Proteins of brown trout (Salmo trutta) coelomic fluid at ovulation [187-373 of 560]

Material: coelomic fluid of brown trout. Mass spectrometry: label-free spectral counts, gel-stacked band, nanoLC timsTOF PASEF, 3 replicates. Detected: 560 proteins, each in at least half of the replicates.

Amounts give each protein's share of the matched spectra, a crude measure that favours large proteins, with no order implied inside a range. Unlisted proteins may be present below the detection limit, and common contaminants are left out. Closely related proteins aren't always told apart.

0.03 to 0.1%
id	name
XP_029545620.1	aspartate aminotransferase, cytoplasmic-like
XP_029546618.1	heat shock cognate 70 kDa protein-like
XP_029546987.1	polyubiquitin-C isoform X1
XP_029547438.1	moesin isoform X1
XP_029548129.1	protein AMBP-like isoform X1
XP_029548280.1	bone morphogenetic protein 7-like
XP_029548867.1	phospholipid transfer protein-like
XP_029550999.1	adenosylhomocysteinase
XP_029551798.1	calreticulin-like
XP_029552024.1	olfactomedin-4-like
XP_029554001.1	serum amyloid P-component-like
XP_029554982.1	cystatin
XP_029556428.1	pigment epithelium-derived factor-like
XP_029556656.1	plastin-3
XP_029557235.1	lipocalin-like
XP_029557910.1	tubulin alpha chain-like
XP_029559392.1	actin-related protein 3-like
XP_029559448.1	uncharacterized protein LOC115156209 isoform X1
XP_029559701.1	thrombospondin-1-like
XP_029559711.1	collagen alpha-3(VI) chain-like, partial
XP_029560887.1	multiple inositol polyphosphate phosphatase 1-like
XP_029561188.1	complement component C8 alpha chain
XP_029561748.1	calreticulin-like
XP_029562422.1	vascular cell adhesion protein 1-like
XP_029563939.1	complement factor H-related protein 1-like isoform X1
XP_029564027.1	fetuin-B-like
XP_029564520.1	angiotensin-converting enzyme-like
XP_029566305.1	lysozyme C
XP_029566449.1	cystatin cpi-2-like
XP_029569774.1	14-3-3 protein beta/alpha-1-like
XP_029570163.1	coagulation factor X-like isoform X1
XP_029570879.1	high affinity immunoglobulin gamma Fc receptor I-like isoform X1
XP_029571523.1	putative serine protease K12H4.7
XP_029572571.1	putative aminopeptidase W07G4.4
XP_029572682.1	thrombospondin-4-B-like
XP_029573318.1	tubulin beta-1 chain
XP_029573373.1	lipocalin-like
XP_029573488.1	alpha-1-antitrypsin-like
XP_029574369.1	keratin, type II cytoskeletal 8-like
XP_029575286.1	6-phosphogluconate dehydrogenase, decarboxylating
XP_029575512.1	perlwapin-like isoform X3
XP_029575605.1	agrin-like isoform X1
XP_029576084.1	14-3-3 protein beta/alpha-2-like
XP_029576561.1	transaldolase-like
XP_029576952.1	xaa-Pro dipeptidase-like
XP_029577382.1	lysine--tRNA ligase-like isoform X1
XP_029577841.1	prothrombin-like
XP_029578301.1	polypeptide N-acetylgalactosaminyltransferase 6-like
XP_029579996.1	uncharacterized protein LOC115168664
XP_029580457.1	keratin, type I cytoskeletal 18-like isoform X1
XP_029581599.1	laminin subunit gamma-1-like
XP_029582027.1	gelsolin-like
XP_029582289.1	vascular cell adhesion protein 1-like isoform X1
XP_029582418.1	pancreatic alpha-amylase-like
XP_029582612.1	myosin-9-like isoform X1
XP_029582930.1	fructose-bisphosphate aldolase A-like
XP_029583187.1	leukocyte cell-derived chemotaxin-2-like isoform X1
XP_029583677.1	hemoglobin subunit alpha-1-like
XP_029583685.1	hemoglobin subunit alpha-4-like
XP_029584186.1	nucleobindin-2-like isoform X1
XP_029584433.1	insulin-like growth factor-binding protein 7
XP_029584437.1	uncharacterized protein LOC115171600 isoform X1
XP_029584853.1	metalloproteinase inhibitor 2-like
XP_029584948.1	pulmonary surfactant-associated protein D-like isoform X1
XP_029587674.1	ectonucleotide pyrophosphatase/phosphodiesterase family member 2-like isoform X1
XP_029587825.1	cytosolic non-specific dipeptidase-like
XP_029588505.1	polypeptide N-acetylgalactosaminyltransferase 4-like
XP_029588771.1	phospholipase B1, membrane-associated-like
XP_029589571.1	clusterin-like
XP_029589926.1	14-3-3 protein zeta
XP_029590023.1	lysozyme g-like
XP_029590044.1	apolipoprotein B-100-like isoform X2
XP_029590061.1	leucine-rich alpha-2-glycoprotein-like
XP_029590723.1	otolith matrix protein OMM-64-like isoform X1
XP_029591198.1	zona pellucida sperm-binding protein 4-like
XP_029591346.1	tumor necrosis factor receptor superfamily member 11B-like
XP_029591515.1	adenylyl cyclase-associated protein 1-like
XP_029591739.1	zonadhesin
XP_029592073.1	glutathione S-transferase A-like
XP_029592295.1	C-type lectin domain family 4 member E-like
XP_029592453.1	triosephosphate isomerase B-like
XP_029593921.1	trypsin-2-like
XP_029594795.1	EGF-containing fibulin-like extracellular matrix protein 1
XP_029595661.1	basement membrane-specific heparan sulfate proteoglycan core protein-like
XP_029598266.1	rab GDP dissociation inhibitor beta-like
XP_029598963.1	endoplasmic reticulum resident protein 44-like
XP_029599926.1	tumor necrosis factor receptor superfamily member 11B-like
XP_029600126.1	haptoglobin-like
XP_029600453.1	profilin-2-like
XP_029601288.1	macrophage mannose receptor 1-like isoform X1
XP_029601527.1	receptor-type tyrosine-protein phosphatase F-like
XP_029601872.1	haptoglobin-like
XP_029602534.1	uncharacterized protein LOC115187681 isoform X1
XP_029602655.1	complement C1r-A subcomponent-like
XP_029603257.1	angiotensin-converting enzyme 2-like
XP_029604106.1	uncharacterized protein LOC115189705 isoform X1
XP_029605816.1	endonuclease domain-containing 1 protein-like
XP_029606635.1	proteoglycan 4-like isoform X1
XP_029607980.1	complement C1q-like protein 2
XP_029609445.1	ependymin-like
XP_029609958.1	cytosolic phospholipase A2 zeta-like isoform X2
XP_029611109.1	protein disulfide-isomerase A4-like
XP_029611597.1	leukocyte elastase inhibitor-like isoform X1
XP_029613411.1	hepatocyte growth factor-like isoform X1
XP_029613416.1	semaphorin-3ab-like
XP_029613466.1	pro-cathepsin H-like
XP_029613768.1	olfactomedin-like
XP_029613915.1	fibulin-1-like isoform X1
XP_029614268.1	peptidyl-prolyl cis-trans isomerase B
XP_029614528.1	mucin-2-like isoform X1
XP_029615001.1	glucose-6-phosphate isomerase-like
XP_029615490.1	probable polypeptide N-acetylgalactosaminyltransferase 8
XP_029615760.1	ependymin-like
XP_029616225.1	coagulation factor XIII A chain-like
XP_029616648.1	L-lactate dehydrogenase B chain-like
XP_029616678.1	calumenin-A-like isoform X1
XP_029616981.1	insulin-like growth factor-binding protein complex acid labile subunit
XP_029617622.1	uncharacterized protein LOC115199152 isoform X1
XP_029617878.1	heparin cofactor 2-like
XP_029619597.1	endoplasmic reticulum aminopeptidase 1-like
XP_029619697.1	follistatin-A-like isoform X1
XP_029619869.1	vinculin-like
XP_029620930.1	collagen alpha-1(I) chain-like
XP_029621489.1	prosaposin-like isoform X1
XP_029621927.1	fibrinogen gamma chain-like isoform X1
XP_029621983.1	sialic acid synthase-like
XP_029622229.1	hydroperoxide isomerase ALOXE3-like
XP_029624075.1	transaldolase-like
XP_029624266.1	cathepsin D-like
XP_029625353.1	tubulin beta-1 chain-like
XP_029625538.1	cofilin-2-like
XP_029626266.1	hephaestin-like protein 1
XP_029626282.1	complement C1q subcomponent subunit A-like isoform X1
XP_029626284.1	complement C1q subcomponent subunit C-like
XP_029626854.1	saxitoxin and tetrodotoxin-binding protein 1-like
XP_029626883.1	EGF-containing fibulin-like extracellular matrix protein 2
XP_029627848.1	SPARC-like
XP_029632678.1	N-acetylmuramoyl-L-alanine amidase-like
XP_029632685.1	beta-2-glycoprotein 1-like
XP_029632737.1	protein disulfide-isomerase-like

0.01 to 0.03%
gene_or_accession	protein
XP_029545260.1	zona pellucida sperm-binding protein 3-like
XP_029547125.1	pigment epithelium-derived factor-like
XP_029548739.1	dystroglycan
XP_029552990.1	actin, alpha cardiac muscle 1-like
XP_029554809.1	metalloproteinase inhibitor 2-like
XP_029556403.1	collagenase 3-like
XP_029556588.1	ependymin-1
XP_029556938.1	procollagen C-endopeptidase enhancer 2-like
XP_029556975.1	peptidyl-prolyl cis-trans isomerase FKBP2-like
XP_029557368.1	coagulation factor IX
XP_029559666.1	renin receptor-like
XP_029561303.1	complement factor B-like isoform X1
XP_029562140.1	di-N-acetylchitobiase
XP_029563641.1	transthyretin
XP_029568297.1	complement C1q tumor necrosis factor-related protein 3-like
XP_029570357.1	latexin-like isoform X1
XP_029570989.1	vitronectin-like
XP_029571804.1	neprilysin isoform X1
XP_029572899.1	chymotrypsin-like protease CTRL-1
XP_029577108.1	intestinal mucin-like protein isoform X1
XP_029580137.1	transketolase-like
XP_029581565.1	tenascin-R isoform X1
XP_029585529.1	saxitoxin and tetrodotoxin-binding protein 2-like
XP_029589334.1	alpha-N-acetylgalactosaminidase-like
XP_029590403.1	programmed cell death 6-interacting protein-like isoform X1
XP_029592790.1	fucolectin-5-like isoform X1
XP_029593011.1	complement C1r-A subcomponent-like
XP_029593328.1	apolipoprotein M-like
XP_029594021.1	extracellular matrix protein 1-like isoform X1
XP_029595022.1	vascular cell adhesion protein 1-like isoform X1
XP_029597465.1	follistatin-related protein 1-like isoform X1
XP_029598079.1	fish-egg lectin-like
XP_029598492.1	hemagglutinin/amebocyte aggregation factor-like
XP_029599573.1	beta-2-microglobulin-like
XP_029599574.1	beta-2-microglobulin-like
XP_029600376.1	gamma-glutamylaminecyclotransferase-like
XP_029601240.1	phosphoglucomutase-2-like
XP_029602535.1	uncharacterized protein LOC115187681 isoform X2
XP_029605613.1	N-acetylgalactosaminyltransferase 7-like isoform X2
XP_029607492.1	clusterin-like
XP_029610736.1	uncharacterized protein LOC115194974
XP_029611130.1	lipocalin-like
XP_029614684.1	poly(U)-specific endoribonuclease-C-like
XP_029621321.1	metalloproteinase inhibitor 2-like
XP_029624720.1	beta-hexosaminidase subunit beta-like isoform X1
XP_029627292.1	nucleotide exchange factor SIL1
XP_029628204.1	latexin-like isoform X1